Small-molecule profile of magnetically purified Plasmodium falciparum 3D7 trophozoite-infected human red blood cells

Human red blood cells infected with the Plasmodium falciparum 3D7 strain were grown in culture and synchronized. At the trophozoite stage they were enriched by magnetic purification, which retains infected cells because of the iron-rich haemozoin the parasite makes. The purified cells were held in RPMI medium for 2.5 hours without drug and then extracted in methanol. Polar metabolites were measured by ion-pairing reversed-phase LC-MS in negative mode, so the ranking reflects signal intensity, not absolute amount.

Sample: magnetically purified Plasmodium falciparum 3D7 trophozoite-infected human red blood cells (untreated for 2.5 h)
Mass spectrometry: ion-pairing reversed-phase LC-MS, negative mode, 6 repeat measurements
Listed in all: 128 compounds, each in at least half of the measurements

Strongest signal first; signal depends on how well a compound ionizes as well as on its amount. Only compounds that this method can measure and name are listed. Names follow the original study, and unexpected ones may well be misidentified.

1. Glutamic acid
2. Aspartic acid
3. Malic acid
4. N-Carbamoylaspartic acid
5. Glutathione
6. Glutathione disulfide
7. Leucine
8. Cytidine
9. Isoleucine
10. NAD+
11. Phenylalanine
12. Valine or 5-Aminopentanoic acid
13. Glutamine
14. UTP	found in 3 of 6
15. Pro-Asp	found in 3 of 6
16. 3-Phosphoglyceric acid
17. Hexose
18. Glycerol 3-phosphate
19. 4-Phosphopantothenic acid
20. dGDP or ADP
21. Fructose 1,6-bisphosphate
22. Gluconic acid
23. Tyrosine
24. Hypoxanthine
25. Methionine
26. UDP-glucose
27. Proline
28. UMP	found in 3 of 6
29. UDP-N-acetylglucosamine
30. 2-Oxoglutaric acid
31. dGMP or AMP
32. NADP+
33. IMP	found in 3 of 6
34. Pipecolic acid
35. Phosphoenolpyruvic acid
36. 6-Phosphogluconic acid
37. Orotic acid
38. UDP	found in 3 of 6
39. Fructose 6-phosphate
40. Asparagine
41. Sedoheptulose 1-phosphate or Sedoheptulose 7-phosphate
42. Nicotinic acid
43. Threonine or Homoserine
44. Tryptophan
45. dTTP	found in 3 of 6
46. CTP	found in 3 of 6
47. Hydroxyproline or Aminolevulinic acid
48. Pyridoxine
49. Guanine
50. GMP	found in 3 of 6
51. Fumaric acid
52. Ribulose 5-phosphate	found in 3 of 6
53. Ribose 5-phosphate or Ribose phosphate
54. Gluconolactone
55. N-Acetylglutamic acid
56. Phosphoserine
57. PRPP	found in 3 of 6
58. Alanine or Sarcosine
59. Pro-Glu	found in 3 of 6
60. Sedoheptulose 1,7-bisphosphate
61. N-Acetylalanine
62. Inosine
63. GTP	found in 3 of 6
64. 4-Pyridoxic acid	found in 3 of 6
65. CDP	found in 3 of 6
66. GDP	found in 3 of 6
67. Thiamine
68. dATP	found in 3 of 6
69. Folic acid
70. UDP-glucuronic acid
71. Dihydroorotic acid
72. Pro-Val-Asn-Phe
73. dTDP	found in 3 of 6
74. S-Adenosylhomocysteine
75. N-Acetylornithine
76. ADP-glucose
77. FAD
78. Pro-Glu-Glu	found in 3 of 6
79. Octulose bisphosphate
80. dCTP	found in 3 of 6
81. Thiamine pyrophosphate	found in 3 of 6
82. CMP
83. Octulose phosphate	found in 3 of 6
84. XMP	found in 3 of 6
85. Deoxyribose phosphate	found in 3 of 6
86. Pyrophosphate
87. Acetyllysine
88. dCDP	found in 3 of 6
89. Guanosine
90. dTMP
91. His-Val-Asp-Asp	found in 3 of 6
92. Nicotinic acid mononucleotide	found in 3 of 6
93. Argininosuccinic acid
94. NADPH	found in 3 of 6
95. cAMP
96. Glucosamine 1-phosphate or Glucosamine 6-phosphate
97. Uridine
98. dAMP
99. CoA	found in 3 of 6
100. 4-Aminobenzoic acid	found in 3 of 6
101. NADH	found in 5 of 6
102. CDP-choline	found in 3 of 6
103. Leu-Asp	found in 3 of 6
104. N-Acetylglutamine
105. Pro-Glu-Glu-Lys	found in 3 of 6
106. NMN
107. CAR 2:0	found in 3 of 6
108. Biotin
109. dCMP	found in 3 of 6
110. Orotidine 5'-monophosphate	found in 3 of 6
111. Cysteine
112. Succinyl-CoA or Methylmalonyl-CoA	found in 3 of 6
113. N-Acetylglucosamine 1-phosphate or N-Acetylglucosamine 6-phosphate	found in 3 of 6
114. Riboflavin
115. 2-Dehydrogluconic acid	found in 3 of 6
116. Xanthosine
117. Acetylphosphate	found in 3 of 6
118. FMN	found in 3 of 6
119. Deoxyadenosine	found in 3 of 6
120. 5'-Methylthioadenosine	found in 3 of 6
121. Glucaric acid	found in 3 of 6
122. Xanthine	found in 3 of 6
123. Indole	found in 3 of 6
124. 5-Methoxytryptophan	found in 3 of 6
125. Cystathionine	found in 3 of 6
126. Guanidoacetic acid	found in 3 of 6
127. cGMP	found in 3 of 6
128. cCMP	found in 3 of 6

Amino acids such as glutamate, aspartate, leucine and phenylalanine rank high, alongside N-carbamoylaspartate from the parasite's de novo pyrimidine pathway. Short peptides like Pro-Asp fit the parasite's digestion of host haemoglobin. The material is a mix of parasite and host red-cell metabolites, and both contribute to this profile.